## Protein abundance in mouse embryonic stem cell-derived neural progenitors [1-385 of 6938]

Mouse embryonic stem cells (HM-1 line) were differentiated into neural progenitors, the dividing precursors of spinal cord neurons, and their proteins were measured by data-independent acquisition mass spectrometry. The sample is the unlabelled starting point of a pulse SILAC experiment, taken just before the medium was switched to heavy lysine and arginine, so it reflects the steady-state proteome. Mouse neural progenitors differentiate faster than human ones, a difference linked to faster protein synthesis and degradation.

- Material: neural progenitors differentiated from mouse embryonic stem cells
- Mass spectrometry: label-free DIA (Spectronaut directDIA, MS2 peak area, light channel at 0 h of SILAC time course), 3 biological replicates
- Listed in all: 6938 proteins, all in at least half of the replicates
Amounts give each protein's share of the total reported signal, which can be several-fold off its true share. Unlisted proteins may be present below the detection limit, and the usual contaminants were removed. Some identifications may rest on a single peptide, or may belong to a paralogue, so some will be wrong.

| Rank | Gene name | Name | Amount (ppm) |
| --- | --- | --- | --- |
| 1 | H4c1 | Histone H4 | 48000 |
| 2 | H2bc9/H2bc4 | Histone H2B type 1-H | 24000 |
| 3 | H1-3 | Histone H1.3 | 11000 |
| 4 | Actg1 | Actin, cytoplasmic 2 | 10000 |
| 5 | Eef1a1 | Elongation factor 1-alpha 1 | 8700 |
| 6 | Hsp90ab1 | Heat shock protein HSP 90-beta | 8100 |
| 7 | Eno1 | Alpha-enolase | 7000 |
| 8 | Pkm | Pyruvate kinase PKM | 5300 |
| 9 | Hspa8 | Heat shock cognate 71 kDa protein | 5300 |
| 10 | H1-5 | Histone H1.5 | 4900 |
| 11 | Ywhag | 14-3-3 protein gamma | 4700 |
| 12 | Rpl6 | Large ribosomal subunit protein eL6 | 4600 |
| 13 | Ppia | Peptidyl-prolyl cis-trans isomerase A | 4300 |
| 14 | Rps9 | Small ribosomal subunit protein uS4 | 4200 |
| 15 | Ran | GTP-binding nuclear protein Ran | 4100 |
| 16 | H2ac4/H2ac6/H2ac7/… | Histone H2A type 1-B | 4100 |
| 17 | H1-4 | Histone H1.4 | 4100 |
| 18 | Ldha | L-lactate dehydrogenase A chain | 4000 |
| 19 | Prdx1 | Peroxiredoxin-1 | 4000 |
| 20 | Ncl | Nucleolin | 3800 |
| 21 | H3c1/H3c2 | Histone H3.1 | 3700 |
| 22 | Hspe1 | 10 kDa heat shock protein, mitochondrial | 3500 |
| 23 | Eef2 | Elongation factor 2 | 3500 |
| 24 | H2az1/H2az2 | Histone H2A.Z | 3400 |
| 25 | Gapdh | Glyceraldehyde-3-phosphate dehydrogenase | 3300 |
| 26 | Npm1 | Nucleophosmin | 3300 |
| 27 | Rpl4 | Large ribosomal subunit protein uL4 | 3300 |
| 28 | Tuba1a | Tubulin alpha-1A chain | 3200 |
| 29 | Rpl34 | Large ribosomal subunit protein eL34 | 3100 |
| 30 | Cfl1 | Cofilin-1 | 3000 |
| 31 | Mif | Macrophage migration inhibitory factor | 2800 |
| 32 | Rps18 | Small ribosomal subunit protein uS13 | 2800 |
| 33 | Rps16 | Small ribosomal subunit protein uS9 | 2800 |
| 34 | Rps25 | Small ribosomal subunit protein eS25 | 2800 |
| 35 | Rpl7 | Large ribosomal subunit protein uL30 | 2800 |
| 36 | Tubb4b | Tubulin beta-4B chain | 2800 |
| 37 | Rps3a | Small ribosomal subunit protein eS1 | 2700 |
| 38 | Atp5f1a | ATP synthase F(1) complex subunit alpha, mitochondrial | 2700 |
| 39 | Aldoa | Fructose-bisphosphate aldolase A | 2700 |
| 40 | Rpl18 | Large ribosomal subunit protein eL18 | 2600 |
| 41 | Eif4a2 | Eukaryotic initiation factor 4A-II | 2600 |
| 42 | Tubb5 | Tubulin beta-5 chain | 2600 |
| 43 | Hnrnpa1 | Heterogeneous nuclear ribonucleoprotein A1 | 2500 |
| 44 | Hspd1 | 60 kDa heat shock protein, mitochondrial | 2500 |
| 45 | Ywhae | 14-3-3 protein epsilon | 2500 |
| 46 | Rpl8 | Large ribosomal subunit protein uL2 | 2500 |
| 47 | Cct8 | T-complex protein 1 subunit theta | 2400 |
| 48 | Hnrnpu | Heterogeneous nuclear ribonucleoprotein U | 2400 |
| 49 | Rps19 | Small ribosomal subunit protein eS19 | 2300 |
| 50 | Rps8 | Small ribosomal subunit protein eS8 | 2300 |
| 51 | Hnrnpk | Heterogeneous nuclear ribonucleoprotein K | 2300 |
| 52 | Rps4x | Small ribosomal subunit protein eS4 | 2200 |
| 53 | Hsp90aa1 | Heat shock protein HSP 90-alpha | 2200 |
| 54 | Rps15a | Small ribosomal subunit protein uS8 | 2200 |
| 55 | Rpl30 | Large ribosomal subunit protein eL30 | 2200 |
| 56 | Set | Protein SET | 2200 |
| 57 | Rps7 | Small ribosomal subunit protein eS7 | 2200 |
| 58 | Rpl12 | Large ribosomal subunit protein uL11 | 2200 |
| 59 | Pcna | Proliferating cell nuclear antigen | 2200 |
| 60 | Eftud2 | 116 kDa U5 small nuclear ribonucleoprotein component | 2200 |
| 61 | Rpl26 | Large ribosomal subunit protein uL24 | 2200 |
| 62 | Rps26 | Small ribosomal subunit protein eS26 | 2100 |
| 63 | Rpl10a | Large ribosomal subunit protein uL1 | 2100 |
| 64 | Rps3 | Small ribosomal subunit protein uS3 | 2100 |
| 65 | Hnrnpa2b1 | Heterogeneous nuclear ribonucleoproteins A2/B1 | 2100 |
| 66 | Nup85 | Nuclear pore complex protein Nup85 | 2100 |
| 67 | Rpl17 | Large ribosomal subunit protein uL22 | 2000 |
| 68 | Rpl14 | Large ribosomal subunit protein eL14 | 2000 |
| 69 | Rps13 | Small ribosomal subunit protein uS15 | 2000 |
| 70 | Rpl27 | Large ribosomal subunit protein eL27 | 2000 |
| 71 | Slc2a1 | Solute carrier family 2, facilitated glucose transporter member 1 | 2000 |
| 72 | Rpl27a | Large ribosomal subunit protein uL15 | 2000 |
| 73 | Rps6 | Small ribosomal subunit protein eS6 | 1900 |
| 74 | Pa2g4 | Proliferation-associated protein 2G4 | 1800 |
| 75 | Rps2 | Small ribosomal subunit protein uS5 | 1800 |
| 76 | Rpl11 | Large ribosomal subunit protein uL5 | 1800 |
| 77 | Hnrnpf | Heterogeneous nuclear ribonucleoprotein F | 1800 |
| 78 | Eef1b | Elongation factor 1-beta | 1800 |
| 79 | Fkbp4 | Peptidyl-prolyl cis-trans isomerase FKBP4 | 1800 |
| 80 | Rpl31 | Large ribosomal subunit protein eL31 | 1800 |
| 81 | Ywhaz | 14-3-3 protein zeta/delta | 1800 |
| 82 | Rplp0 | Large ribosomal subunit protein uL10 | 1800 |
| 83 | H1-1 | Histone H1.1 | 1800 |
| 84 | Rpl36 | Large ribosomal subunit protein eL36 | 1800 |
| 85 | Rps14 | Small ribosomal subunit protein uS11 | 1800 |
| 86 | Rpl28 | Large ribosomal subunit protein eL28 | 1800 |
| 87 | Rpl23a | Large ribosomal subunit protein uL23 | 1800 |
| 88 | Eef1d | Elongation factor 1-delta | 1700 |
| 89 | Fasn | Fatty acid synthase | 1700 |
| 90 | Rpl13 | Large ribosomal subunit protein eL13 | 1700 |
| 91 | Eif4a1 | Eukaryotic initiation factor 4A-I | 1700 |
| 92 | Tpm3 | Tropomyosin alpha-3 chain | 1700 |
| 93 | Tkt | Transketolase | 1700 |
| 94 | Igf2bp1 | Insulin-like growth factor 2 mRNA-binding protein 1 | 1700 |
| 95 | Rpl36a | Large ribosomal subunit protein eL42 | 1700 |
| 96 | Rpl13a | Large ribosomal subunit protein uL13 | 1700 |
| 97 | Atp5f1b | ATP synthase F(1) complex catalytic subunit beta, mitochondrial | 1700 |
| 98 | Rpl7a | Large ribosomal subunit protein eL8 | 1700 |
| 99 | Rpl35 | Large ribosomal subunit protein uL29 | 1700 |
| 100 | Eef1g | Elongation factor 1-gamma | 1600 |
| 101 | Prdx2 | Peroxiredoxin-2 | 1600 |
| 102 | Rpl22 | Large ribosomal subunit protein eL22 | 1600 |
| 103 | Ahcy | Adenosylhomocysteinase | 1600 |
| 104 | Hspa5 | Endoplasmic reticulum chaperone BiP | 1600 |
| 105 | Hmga1 | High mobility group protein HMG-I/HMG-Y | 1600 |
| 106 | Rpl15 | Large ribosomal subunit protein eL15 | 1600 |
| 107 | Srsf3 | Serine/arginine-rich splicing factor 3 | 1600 |
| 108 | Nono | Non-POU domain-containing octamer-binding protein | 1600 |
| 109 | Eif5a | Eukaryotic translation initiation factor 5A-1 | 1600 |
| 110 | Ddx5 | Probable ATP-dependent RNA helicase DDX5 | 1600 |
| 111 | Rps5 | Small ribosomal subunit protein uS7 | 1500 |
| 112 | Rpl19 | Large ribosomal subunit protein eL19 | 1500 |
| 113 | Rpl35a | Large ribosomal subunit protein eL33 | 1500 |
| 114 | Rps11 | Small ribosomal subunit protein uS17 | 1500 |
| 115 | Rpsa | Small ribosomal subunit protein uS2 | 1500 |
| 116 | Rpl10 | Large ribosomal subunit protein uL16 | 1500 |
| 117 | Pfn1 | Profilin-1 | 1500 |
| 118 | Rps12 | Small ribosomal subunit protein eS12 | 1500 |
| 119 | Tmsb10 | Thymosin beta-10 | 1500 |
| 120 | Rpl3 | Large ribosomal subunit protein uL3 | 1400 |
| 121 | Cct6a | T-complex protein 1 subunit zeta | 1400 |
| 122 | Hnrnpm | Heterogeneous nuclear ribonucleoprotein M | 1400 |
| 123 | Ddx39b | Spliceosome RNA helicase Ddx39b | 1400 |
| 124 | Phb1 | Prohibitin 1 | 1400 |
| 125 | Ddx17 | Probable ATP-dependent RNA helicase DDX17 | 1400 |
| 126 | Calm1/Calm2/Calm3 | Calmodulin-1 | 1400 |
| 127 | Nasp | Nuclear autoantigenic sperm protein | 1400 |
| 128 | Hnrnpc | Heterogeneous nuclear ribonucleoproteins C1/C2 | 1400 |
| 129 | Rpl5 | Large ribosomal subunit protein uL18 | 1400 |
| 130 | Cct3 | T-complex protein 1 subunit gamma | 1300 |
| 131 | Vcp | Transitional endoplasmic reticulum ATPase | 1300 |
| 132 | Cct4 | T-complex protein 1 subunit delta | 1300 |
| 133 | Rps27l | Small ribosomal subunit protein eS27-like | 1300 |
| 134 | Rack1 | Small ribosomal subunit protein RACK1 | 1300 |
| 135 | Pcbp2 | Poly(rC)-binding protein 2 | 1300 |
| 136 | Cct2 | T-complex protein 1 subunit beta | 1300 |
| 137 | Pabpc1 | Polyadenylate-binding protein 1 | 1300 |
| 138 | Rps21 | Small ribosomal subunit protein eS21 | 1300 |
| 139 | Txn | Thioredoxin | 1300 |
| 140 | Slc25a5 | ADP/ATP translocase 2 | 1300 |
| 141 | Rplp2 | Large ribosomal subunit protein P2 | 1300 |
| 142 | Phb2 | Prohibitin-2 | 1300 |
| 143 | Ptges3 | Prostaglandin E synthase 3 | 1300 |
| 144 | Kpnb1 | Importin subunit beta-1 | 1300 |
| 145 | Nme2 | Nucleoside diphosphate kinase B | 1200 |
| 146 | Rpl23 | Large ribosomal subunit protein uL14 | 1200 |
| 147 | Rps23 | Small ribosomal subunit protein uS12 | 1200 |
| 148 | Hsp90b1 | Endoplasmin | 1200 |
| 149 | Anp32a | Acidic leucine-rich nuclear phosphoprotein 32 family member A | 1200 |
| 150 | Lmnb1 | Lamin-B1 | 1200 |
| 151 | Tpi1 | Triosephosphate isomerase | 1200 |
| 152 | Prdx6 | Peroxiredoxin-6 | 1200 |
| 153 | Mybbp1a | Myb-binding protein 1A | 1200 |
| 154 | Pcbp1 | Poly(rC)-binding protein 1 | 1200 |
| 155 | Hspa9 | Stress-70 protein, mitochondrial | 1200 |
| 156 | Serbp1 | SERPINE1 mRNA-binding protein 1 | 1200 |
| 157 | Hnrnpa3 | Heterogeneous nuclear ribonucleoprotein A3 | 1100 |
| 158 | Mcm3 | DNA replication licensing factor MCM3 | 1100 |
| 159 | Mdh1 | Malate dehydrogenase, cytoplasmic | 1100 |
| 160 | Calr | Calreticulin | 1100 |
| 161 | Tcp1 | T-complex protein 1 subunit alpha | 1100 |
| 162 | Sod1 | Superoxide dismutase [Cu-Zn] | 1100 |
| 163 | Fus | RNA-binding protein FUS | 1100 |
| 164 | Hnrnph1 | Heterogeneous nuclear ribonucleoprotein H | 1100 |
| 165 | Cct5 | T-complex protein 1 subunit epsilon | 1100 |
| 166 | Pebp1 | Phosphatidylethanolamine-binding protein 1 | 1100 |
| 167 | Got2 | Aspartate aminotransferase, mitochondrial | 1100 |
| 168 | Pgk1 | Phosphoglycerate kinase 1 | 1100 |
| 169 | Rbbp4 | Histone-binding protein RBBP4 | 1100 |
| 170 | Tubb2a | Tubulin beta-2A chain | 1100 |
| 171 | Acly | ATP-citrate synthase | 1100 |
| 172 | Pdia3 | Protein disulfide-isomerase A3 | 1000 |
| 173 | Ier5 | Immediate early response gene 5 protein | 1000 |
| 174 | Hspa1b/Hspa1a | Heat shock 70 kDa protein 1B | 1000 |
| 175 | Rps28 | Small ribosomal subunit protein eS28 | 1000 |
| 176 | Ptma | Prothymosin alpha | 1000 |
| 177 | Psma1 | Proteasome subunit alpha type-1 | 1000 |
| 178 | Rps27a | Ubiquitin-ribosomal protein eS31 fusion protein | 990 |
| 179 | Slc25a4 | ADP/ATP translocase 1 | 990 |
| 180 | Trim28 | Transcription intermediary factor 1-beta | 970 |
| 181 | Hnrnpl | Heterogeneous nuclear ribonucleoprotein L | 970 |
| 182 | Ube2n | Ubiquitin-conjugating enzyme E2 N | 960 |
| 183 | Rpl24 | Large ribosomal subunit protein eL24 | 960 |
| 184 | Cct7 | T-complex protein 1 subunit eta | 960 |
| 185 | Fau | Ubiquitin-like FUBI-ribosomal protein eS30 fusion protein | 950 |
| 186 | Rbmxl1 | RNA binding motif protein, X-linked-like-1 | 950 |
| 187 | Vdac1 | Non-selective voltage-gated ion channel VDAC1 | 950 |
| 188 | Mdh2 | Malate dehydrogenase, mitochondrial | 950 |
| 189 | Ddx21 | Nucleolar RNA helicase 2 | 950 |
| 190 | Impdh2 | Inosine-5'-monophosphate dehydrogenase 2 | 940 |
| 191 | Canx | Calnexin | 940 |
| 192 | Hmgb2 | High mobility group protein B2 | 940 |
| 193 | P4hb | Protein disulfide-isomerase | 930 |
| 194 | Rcc2 | Protein RCC2 | 930 |
| 195 | Srsf4 | Serine/arginine-rich splicing factor 4 | 910 |
| 196 | Fscn1 | Fascin | 910 |
| 197 | Sfpq | Splicing factor, proline- and glutamine-rich | 900 |
| 198 | Srsf7 | Serine/arginine-rich splicing factor 7 | 890 |
| 199 | Dpysl2 | Dihydropyrimidinase-related protein 2 | 890 |
| 200 | Hspa4 | Heat shock 70 kDa protein 4 | 890 |
| 201 | Snrpb | Small nuclear ribonucleoprotein-associated protein B | 870 |
| 202 | Hint1 | Adenosine 5'-monophosphoramidase HINT1 | 870 |
| 203 | Fubp1 | Far upstream element-binding protein 1 | 870 |
| 204 | Actbl2 | Beta-actin-like protein 2 | 860 |
| 205 | Vdac2 | Non-selective voltage-gated ion channel VDAC2 | 850 |
| 206 | Slc25a3 | Solute carrier family 25 member 3 | 850 |
| 207 | Nudc | Nuclear migration protein nudC | 850 |
| 208 | Stmn2 | Stathmin-2 | 840 |
| 209 | Phgdh | D-3-phosphoglycerate dehydrogenase | 830 |
| 210 | Ube2v1 | Ubiquitin-conjugating enzyme E2 variant 1 | 830 |
| 211 | Hnrnpab | Heterogeneous nuclear ribonucleoprotein A/B | 820 |
| 212 | Arf1 | ADP-ribosylation factor 1 | 810 |
| 213 | Snrpd2 | Small nuclear ribonucleoprotein Sm D2 | 810 |
| 214 | Psma7 | Proteasome subunit alpha type-7 | 810 |
| 215 | Rpl29 | Large ribosomal subunit protein eL29 | 810 |
| 216 | G3bp1 | Ras GTPase-activating protein-binding protein 1 | 790 |
| 217 | Banf1 | Barrier-to-autointegration factor | 790 |
| 218 | Myl6 | Myosin light polypeptide 6 | 790 |
| 219 | Psma4 | Proteasome subunit alpha type-4 | 780 |
| 220 | Gdi2 | Rab GDP dissociation inhibitor beta | 760 |
| 221 | Eif2s1 | Eukaryotic translation initiation factor 2 subunit 1 | 760 |
| 222 | Paics | Bifunctional phosphoribosylaminoimidazole carboxylase/phosphoribosylaminoimidazole succinocarboxamide synthetase | 760 |
| 223 | Cs | Citrate synthase, mitochondrial | 750 |
| 224 | Mthfd1 | C-1-tetrahydrofolate synthase, cytoplasmic | 750 |
| 225 | Marcksl1 | MARCKS-related protein | 750 |
| 226 | Rac1 | Ras-related C3 botulinum toxin substrate 1 | 740 |
| 227 | Atic | Bifunctional purine biosynthesis protein ATIC | 740 |
| 228 | Rpl9 | Large ribosomal subunit protein uL6 | 740 |
| 229 | Ddx3x | ATP-dependent RNA helicase DDX3X | 740 |
| 230 | Gsta4 | Glutathione S-transferase A4 | 720 |
| 231 | St13 | Hsc70-interacting protein | 720 |
| 232 | Psmd13 | 26S proteasome non-ATPase regulatory subunit 13 | 720 |
| 233 | Top2b | DNA topoisomerase 2-beta | 710 |
| 234 | Sumo2 | Small ubiquitin-related modifier 2 | 710 |
| 235 | Cox4i1 | Cytochrome c oxidase subunit 4 isoform 1, mitochondrial | 710 |
| 236 | Stip1 | Stress-induced-phosphoprotein 1 | 710 |
| 237 | Ranbp1 | Ran-specific GTPase-activating protein | 700 |
| 238 | Tpm4 | Tropomyosin alpha-4 chain | 700 |
| 239 | Psmb6 | Proteasome subunit beta type-6 | 690 |
| 240 | Rab7a | Ras-related protein Rab-7a | 690 |
| 241 | Asns | Asparagine synthetase [glutamine-hydrolyzing] | 690 |
| 242 | Snd1 | Staphylococcal nuclease domain-containing protein 1 | 690 |
| 243 | Lrrc59 | Leucine-rich repeat-containing protein 59 | 690 |
| 244 | Crabp2 | Cellular retinoic acid-binding protein 2 | 690 |
| 245 | Aprt | Adenine phosphoribosyltransferase | 690 |
| 246 | Psmd11 | 26S proteasome non-ATPase regulatory subunit 11 | 680 |
| 247 | Ywhab | 14-3-3 protein beta/alpha | 680 |
| 248 | Psmb5 | Proteasome subunit beta type-5 | 680 |
| 249 | Srsf2 | Serine/arginine-rich splicing factor 2 | 680 |
| 250 | Ywhaq | 14-3-3 protein theta | 670 |
| 251 | Psma2 | Proteasome subunit alpha type-2 | 670 |
| 252 | Mcm6 | DNA replication licensing factor MCM6 | 670 |
| 253 | Ruvbl1 | RuvB-like 1 | 670 |
| 254 | Ssrp1 | FACT complex subunit SSRP1 | 660 |
| 255 | Gnai2 | Guanine nucleotide-binding protein G(i) subunit alpha-2 | 660 |
| 256 | Dars1 | Aspartate--tRNA ligase, cytoplasmic | 660 |
| 257 | Fkbp3 | Peptidyl-prolyl cis-trans isomerase FKBP3 | 660 |
| 258 | Srsf1 | Serine/arginine-rich splicing factor 1 | 660 |
| 259 | Lmnb2 | Lamin-B2 | 660 |
| 260 | Cad | Multifunctional protein CAD | 660 |
| 261 | Ruvbl2 | RuvB-like 2 | 660 |
| 262 | Rpl18a | Large ribosomal subunit protein eL20 | 650 |
| 263 | Bsg | Basigin | 650 |
| 264 | Khsrp | Far upstream element-binding protein 2 | 640 |
| 265 | Clta | Clathrin light chain A | 640 |
| 266 | Rdx | Radixin | 640 |
| 267 | Ppid | Peptidyl-prolyl cis-trans isomerase D | 640 |
| 268 | Glo1 | Lactoylglutathione lyase | 640 |
| 269 | Pdia6 | Protein disulfide-isomerase A6 | 640 |
| 270 | Igf2bp3 | Insulin-like growth factor 2 mRNA-binding protein 3 | 630 |
| 271 | Tardbp | TAR DNA-binding protein 43 | 630 |
| 272 | Snrpd3 | Small nuclear ribonucleoprotein Sm D3 | 630 |
| 273 | Eif3a | Eukaryotic translation initiation factor 3 subunit A | 630 |
| 274 | Acat2 | Acetyl-CoA acetyltransferase, cytosolic | 620 |
| 275 | Raly | RNA-binding protein Raly | 620 |
| 276 | Dhx9 | ATP-dependent RNA helicase A | 620 |
| 277 | Snu13 | NHP2-like protein 1 | 620 |
| 278 | U2surp | U2 snRNP-associated SURP motif-containing protein | 620 |
| 279 | Fbl | rRNA 2'-O-methyltransferase fibrillarin | 610 |
| 280 | Gtf3c4 | General transcription factor 3C polypeptide 4 | 610 |
| 281 | Adh5 | Alcohol dehydrogenase class-3 | 610 |
| 282 | Fdps | Farnesyl pyrophosphate synthase | 600 |
| 283 | Abcb6 | ATP-binding cassette sub-family B member 6 | 600 |
| 284 | Cse1l | Exportin-2 | 600 |
| 285 | Rps10 | Small ribosomal subunit protein eS10 | 590 |
| 286 | Mcm5 | DNA replication licensing factor MCM5 | 590 |
| 287 | Caprin1 | Caprin-1 | 590 |
| 288 | Akr1b1 | Aldo-keto reductase family 1 member B1 | 590 |
| 289 | H1-2 | Histone H1.2 | 590 |
| 290 | Cacybp | Calcyclin-binding protein | 590 |
| 291 | Cltc | Clathrin heavy chain 1 | 590 |
| 292 | Crabp1 | Cellular retinoic acid-binding protein 1 | 580 |
| 293 | Khdrbs1 | KH domain-containing, RNA-binding, signal transduction-associated protein 1 | 580 |
| 294 | Sarnp | SAP domain-containing ribonucleoprotein | 580 |
| 295 | Nop56 | Nucleolar protein 56 | 580 |
| 296 | Idh1 | Isocitrate dehydrogenase [NADP] cytoplasmic | 580 |
| 297 | Atox1 | Copper transport protein ATOX1 | 580 |
| 298 | Rcc1 | Regulator of chromosome condensation | 570 |
| 299 | Flna | Filamin-A | 570 |
| 300 | Hnrnpdl | Heterogeneous nuclear ribonucleoprotein D-like | 570 |
| 301 | Marcks | Myristoylated alanine-rich C-kinase substrate | 560 |
| 302 | Ywhah | 14-3-3 protein eta | 560 |
| 303 | Snrpg | Small nuclear ribonucleoprotein G | 560 |
| 304 | Lbr | Delta(14)-sterol reductase LBR | 560 |
| 305 | Ppib | Peptidyl-prolyl cis-trans isomerase B | 550 |
| 306 | Psat1 | Phosphoserine aminotransferase | 550 |
| 307 | H2bc26/H2bu2 | Histone H2B type 3-B | 550 |
| 308 | Gpi | Glucose-6-phosphate isomerase | 550 |
| 309 | Tigd5 | Tigger transposable element derived 5 | 550 |
| 310 | Rad23b | UV excision repair protein RAD23 homolog B | 550 |
| 311 | Rpn1 | Dolichyl-diphosphooligosaccharide--protein glycosyltransferase subunit 1 | 550 |
| 312 | Fabp5 | Fatty acid-binding protein 5 | 550 |
| 313 | Hmgcs1 | Hydroxymethylglutaryl-CoA synthase, cytoplasmic | 550 |
| 314 | Prpf19 | Pre-mRNA-processing factor 19 | 550 |
| 315 | Arhgdia | Rho GDP-dissociation inhibitor 1 | 540 |
| 316 | Psip1 | PC4 and SFRS1-interacting protein | 540 |
| 317 | Srm | Spermidine synthase | 540 |
| 318 | Sf3b3 | Splicing factor 3B subunit 3 | 540 |
| 319 | Sgta | Small glutamine-rich tetratricopeptide repeat-containing protein alpha | 540 |
| 320 | Gnb3 | Guanine nucleotide-binding protein G(I)/G(S)/G(T) subunit beta-3 | 530 |
| 321 | Npc2 | NPC intracellular cholesterol transporter 2 | 530 |
| 322 | Macroh2a1 | Core histone macro-H2A.1 | 530 |
| 323 | Psmc3 | 26S proteasome regulatory subunit 6A | 530 |
| 324 | Bclaf1 | Bcl-2-associated transcription factor 1 | 530 |
| 325 | Acp1 | Low molecular weight phosphotyrosine protein phosphatase | 520 |
| 326 | Rab11b | Ras-related protein Rab-11B | 520 |
| 327 | Lin28a | Protein lin-28 homolog A | 520 |
| 328 | Ctbp2 | C-terminal-binding protein 2 | 520 |
| 329 | Myh10 | Myosin-10 | 520 |
| 330 | Txnrd1 | Thioredoxin reductase 1, cytoplasmic | 520 |
| 331 | Ppa1 | Inorganic pyrophosphatase | 520 |
| 332 | Ssb | Lupus La protein homolog | 520 |
| 333 | Eif3g | Eukaryotic translation initiation factor 3 subunit G | 520 |
| 334 | Cbx3 | Chromobox protein homolog 3 | 510 |
| 335 | Atp5f1c | ATP synthase F(1) complex subunit gamma, mitochondrial | 510 |
| 336 | Park7 | Parkinson disease protein 7 homolog | 510 |
| 337 | Psma3 | Proteasome subunit alpha type-3 | 510 |
| 338 | Hsph1 | Heat shock protein 105 kDa | 510 |
| 339 | Nolc1 | Nucleolar and coiled-body phosphoprotein 1 | 510 |
| 340 | Kars1 | Lysine--tRNA ligase | 510 |
| 341 | Aco2 | Aconitate hydratase, mitochondrial | 510 |
| 342 | Dnaja2 | DnaJ homolog subfamily A member 2 | 510 |
| 343 | U2af2 | Splicing factor U2AF 65 kDa subunit | 510 |
| 344 | Psma5 | Proteasome subunit alpha type-5 | 510 |
| 345 | U2af1 | Splicing factor U2AF 35 kDa subunit | 500 |
| 346 | Mcm7 | DNA replication licensing factor MCM7 | 500 |
| 347 | Rap1a | Ras-related protein Rap-1A | 500 |
| 348 | Gnb2 | Guanine nucleotide-binding protein G(I)/G(S)/G(T) subunit beta-2 | 500 |
| 349 | Eif3l | Eukaryotic translation initiation factor 3 subunit L | 500 |
| 350 | Aars1 | Alanine--tRNA ligase, cytoplasmic | 490 |
| 351 | Vars1 | Valine--tRNA ligase | 490 |
| 352 | Rpl32 | Large ribosomal subunit protein eL32 | 490 |
| 353 | Eif3b | Eukaryotic translation initiation factor 3 subunit B | 490 |
| 354 | Nsfl1c | NSFL1 cofactor p47 | 490 |
| 355 | Abce1 | ATP-binding cassette sub-family E member 1 | 490 |
| 356 | Rhoc | Rho-related GTP-binding protein RhoC | 490 |
| 357 | Gars1 | Glycine--tRNA ligase | 480 |
| 358 | Ppp2r1a | Serine/threonine-protein phosphatase 2A 65 kDa regulatory subunit A alpha isoform | 480 |
| 359 | Pgam1 | Phosphoglycerate mutase 1 | 480 |
| 360 | Ktn1 | Kinectin | 480 |
| 361 | Ipo5 | Importin-5 | 480 |
| 362 | Ppp2ca | Serine/threonine-protein phosphatase 2A catalytic subunit alpha isoform | 480 |
| 363 | Top2a | DNA topoisomerase 2-alpha | 480 |
| 364 | Nme1 | Nucleoside diphosphate kinase A | 480 |
| 365 | Nap1l1 | Nucleosome assembly protein 1-like 1 | 480 |
| 366 | Prpf8 | Pre-mRNA-processing-splicing factor 8 | 470 |
| 367 | Ptms | Parathymosin | 470 |
| 368 | Psmd14 | 26S proteasome non-ATPase regulatory subunit 14 | 470 |
| 369 | Eif2s2 | Eukaryotic translation initiation factor 2 subunit 2 | 470 |
| 370 | Hmgn2 | Non-histone chromosomal protein HMG-17 | 470 |
| 371 | Mcm4 | DNA replication licensing factor MCM4 | 470 |
| 372 | Psmc2 | 26S proteasome regulatory subunit 7 | 470 |
| 373 | H1-0 | Histone H1.0 | 470 |
| 374 | Eif3c | Eukaryotic translation initiation factor 3 subunit C | 470 |
| 375 | Eif2s3y | Eukaryotic translation initiation factor 2 subunit 3, Y-linked | 470 |
| 376 | Snrnp70 | U1 small nuclear ribonucleoprotein 70 kDa | 460 |
| 377 | Dhx15 | ATP-dependent RNA helicase DHX15 | 460 |
| 378 | Eral1 | GTPase Era, mitochondrial | 460 |
| 379 | Dek | Protein DEK | 460 |
| 380 | Eif3e | Eukaryotic translation initiation factor 3 subunit E | 460 |
| 381 | Dlst | Dihydrolipoyllysine-residue succinyltransferase component of 2-oxoglutarate dehydrogenase complex, mitochondrial | 460 |
| 382 | Psmb1 | Proteasome subunit beta type-1 | 460 |
| 383 | Blmh | Bleomycin hydrolase | 460 |
| 384 | Psme3 | Proteasome activator complex subunit 3 | 460 |
| 385 | Cox5b | Cytochrome c oxidase subunit 5B, mitochondrial | 450 |

Histones lead the list, followed by actin, elongation factors, chaperones, glycolytic enzymes and many ribosomal proteins. This is typical of proliferating cells with high translational capacity.